== Rattus norvegicus DNA-directed RNA polymerases I, II, and III subunit RPABC1 (Polr2e) ==

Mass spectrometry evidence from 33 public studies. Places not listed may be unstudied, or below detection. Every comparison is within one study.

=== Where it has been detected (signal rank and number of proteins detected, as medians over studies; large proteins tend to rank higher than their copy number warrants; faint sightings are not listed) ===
heart primordium	rank 1000 of 7200 (1 study)
INS-1E cells	rank 1600 of 10000 (1 study)
primitive heart tube	rank 1400 of 7100 (1 study)
cultured neuronal cells	rank 1800 of 6300 (1 study)
INS-1 832/13 cells	rank 1400 of 3200 (1 study)
ovary	rank 1200 of 2400 (1 study)
NR8383 cells	rank 2000 of 6000 (1 study)
testis	rank 1700 of 4400 (2 studies, 1200 to 2100)
lung	rank 2300 of 7600 (2 studies, 1600 to 2900)
R28 cells	rank 1900 of 4200 (1 study)
PC12 cells	rank 1700 of 3600 (3 studies, 1200 to 1800)
thymus	rank 1800 of 3800 (1 study)
atrial cardiomyocytes	rank 1900 of 4400 (1 study)
astrocytes	rank 1900 of 3700 (1 study)
INS-1 cells	rank 2400 of 5000 (1 study)
kidney tubules	rank 2800 of 5900 (1 study)
bone marrow mesenchymal stromal cells	rank 3200 of 7300 (1 study)
oligodendrocyte precursor cells	rank 2200 of 3400 (1 study)
RCS cells	rank 2200 of 3400 (1 study)
glomerulus	rank 3100 of 6200 (1 study)
kidney	rank 3400 of 7300 (3 studies, 2000 to 4300)
spermatids	rank 2700 of 4200 (1 study)
cardiomyocytes	rank 3000 of 4700 (2 studies, 2700 to 3300)
spinal cord	rank 3300 of 5500 (2 studies, 2800 to 3900)
spermatocytes	rank 3000 of 4300 (1 study)
trigeminal ganglion	rank 3300 of 4800 (1 study)
left atrium	rank 3600 of 5600 (1 study)
left ventricle	rank 3600 of 5400 (1 study)
right atrium	rank 3800 of 5700 (1 study)
neurointermediate lobe of pituitary	rank 4600 of 7400 (2 studies, 4400 to 4700)
heart	rank 4400 of 6500 (2 studies, 4300 to 4600)

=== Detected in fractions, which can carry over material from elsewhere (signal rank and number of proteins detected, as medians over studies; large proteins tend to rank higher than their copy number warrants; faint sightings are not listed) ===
INS-1E cells, membranes	rank 1400 of 9300 (1 study)
INS-1E cells, nucleus	rank 1600 of 9300 (1 study)
INS-1E cells, cytoplasm	rank 1900 of 6800 (1 study)

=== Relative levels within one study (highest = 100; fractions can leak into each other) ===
testis 100, lung 67, kidney 55, skeletal muscle 30

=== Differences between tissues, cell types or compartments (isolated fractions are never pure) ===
Rattus norvegicus INS-1E cells | cytoplasm vs total lysate | 1.8-fold lower (n=3)
Rattus norvegicus | testis vs kidney | 1.9-fold higher (n=4)